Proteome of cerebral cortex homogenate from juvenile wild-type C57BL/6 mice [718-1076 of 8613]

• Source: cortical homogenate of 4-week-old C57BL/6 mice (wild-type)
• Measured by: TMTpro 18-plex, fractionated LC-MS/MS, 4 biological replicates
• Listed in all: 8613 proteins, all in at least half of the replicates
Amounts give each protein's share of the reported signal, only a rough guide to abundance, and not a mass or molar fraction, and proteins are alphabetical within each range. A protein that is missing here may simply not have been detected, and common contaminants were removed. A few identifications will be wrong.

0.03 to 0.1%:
• Acad9
• Aldh2
• Aldh5a1
• Anp32a
• Ap1m1
• Camk4
• Copb1
• Coro2b
• Cyp46a1
• Dnajc13
• Eef1g
• Eif4a1
• Eif4b
• Etfdh
• Farp1
• Flnb
• Fubp1
• Gnai2
• Grk2
• Lap3
• Lasp1
• Macroh2a2
• Mthfd1l
• Nav1
• Ndufa2
• Ndufa8
• Negr1
• Nipsnap1
• Nt5c
• Pcdh1
• Rab2a
• Rabggta
• Septin3
• Sf3b3
• St13
• Tanc2
• Tfrc
• Tppp
• Trim28
• Ube2m
• Uqcrc1
• Vcan
• Vwa8
• Wasf1

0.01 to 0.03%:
• Abcd3
• Abce1
• Abr
• Acadvl
• Acin1
• Acsf2
• Acsl1
• Adcy9
• Adgrb1
• Adgrl3
• Adk
• Adss2
• Aifm1
• Akap12
• Akap5
• Aldh1a1
• Aldh1b1
• Aldh6a1
• Alg2
• Ank1
• Anxa2
• Anxa5
• Anxa7
• Ap1g1
• App
• Arfgef2
• Arhgap1
• Arhgap35
• Arhgap39
• Arhgap5
• Atad3a
• Atg2b
• Atic
• Atp1b3
• Atp6v0c
• Atp6v0d1
• Atxn2l
• Bcas1
• Bcr
• Bltp3b
• Braf
• Btbd8
• Bzw1
• C3
• Cacna1e
• Cadm2
• Cadm3
• Cadps2
• Camk2d
• Camsap1
• Camsap3
• Capn2
• Capn5
• Caprin1
• Cars1
• Ccar2
• Cd47
• Cdc37
• Cdk5
• Cdkl5
• Chd4
• Chl1
• Ckap4
• Cmas
• Cntnap2
• Copb2
• Cops3
• Coro1b
• Coro7
• Cox5a
• Cox5b
• Csnk2a1
• Cyb5r3
• Cyc1
• D430041D05Rik
• Daam1
• Dab2ip
• Dctn2
• Ddah1
• Ddx17
• Ddx6
• Dgkh
• Dhx15
• Diras2
• Dld
• Dlgap1
• Dlgap3
• Dmtn
• Dnaja1
• Dnajc5
• Dock9
• Dync1li2
• Edc4
• Efhd2
• Efr3b
• Eftud2
• Ehd1
• Eif2s1
• Eif3b
• Eif3e
• Eif3l
• Eif5b
• Elavl1
• Elfn2
• Elmo2
• Elp1
• Emc1
• Epha4
• Esd
• Etfa
• Exoc2
• Exoc7
• Exoc8
• Fabp3
• FAM120A
• Farsb
• Flot1
• Fxr1
• G6pdx
• Gabbr1
• Gad2
• Gak
• Gapvd1
• Gars1
• Gart
• Git1
• Gnaq
• Gnb1
• Golgb1
• Gria1
• Grin2a
• Grm2
• Gsk3b
• Gspt1
• Gtf2i
• Gucy1b1
• H1-3
• H3c2/H3c1
• Hars1
• Hectd1
• Herc1
• Hgs
• Hip1
• Hmox2
• Hnrnpa1
• Hnrnpll
• Homer1
• Hp1bp3
• Hsd17b4
• Ide
• Idh2
• Ilf3
• Inpp4a
• Ipo9
• Itpka
• Kars
• Kcnma1
• Kif3a
• Kif3b
• Lamb2
• Lingo1
• Lmo7
• Lrp1b
• Magi2
• Maob
• Map2k2
• Map7d2
• Mapk10
• Mark1
• Mfn2
• Mtch1
• Myo1d
• Naa15
• Ncald
• Nceh1
• Nckipsd
• Ndufa10
• Ndufa12
• Ndufa13
• Ndufb7
• Ndufs4
• Ndufs8
• Nedd4
• Nedd4l
• Nefh
• Nherf1
• Nipsnap2
• Nlgn3
• Nln
• Nrdc
• Ntm
• Nudc
• Otub1
• Pcca
• Pccb
• Pdia6
• Pdxk
• Pex5l
• Pgd
• Pgp
• Phactr1
• Pik3r4
• Pitpnm2
• Plcg1
• Plcl2
• Plxna2
• Plxnb1
• Plxnc1
• Pmpca
• Por
• Ppm1a
• Ppm1e
• Ppme1
• Ppp1r12a
• Ppp1r21
• Ppp1r7
• Ppp2r5d
• Ppp3r1
• Ppp6r2
• Prex1
• Prickle2
• Prkar1a
• Prkar2a
• Prnp
• Prrc2a
• Psma5
• Psma6
• Psmd12
• Psmd13
• Psmd6
• Pspc1
• Ptges2
• Ptpn23
• Pzp
• Qdpr
• Rab11b
• Rab12
• Rack1
• Rala
• Ralgapa1
• Rap1gap
• Rapgef4
• Rars1
• Rasgrp1
• Rbm14
• Rpl8
• Rpn2
• Rps19
• Rps2
• Rps9
• Rpsa
• Rrbp1
• Rtcb
• Rufy3
• Sacm1l
• Safb
• Samm50
• Scamp1
• Scg2
• Septin8
• Sh3bgrl3
• Slc3a2
• Slc6a1
• Slk
• Slmap
• Smc3
• Smchd1
• Snap47
• Sncb
• Sorbs1
• Sorl1
• Speg
• Srm
• Srrt
• Ssb
• Strap
• Strn4
• Stxbp5
• Stxbp5l
• Sugp2
• Sugt1
• Syn3
• Syp
• Tagln3
• Taldo1
• Taok1
• Tardbp
• Tmod2
• Trappc8
• Trim2
• Ttyh1
• Tuba1b
• Tubb5
• Twf1
• Uba2
• Ube3a
• Ubqln2
• Ugp2
• Uqcrfs1
• Usp14
• Usp24
• Usp47
• Vapa
• Vapb
• Vgf
• Vps13d
• Vps26b
• Vps45
• Vps50
• Wdr44
• Xpnpep1
• Xpo7
• Ylpm1
• Ywhab
• Zfr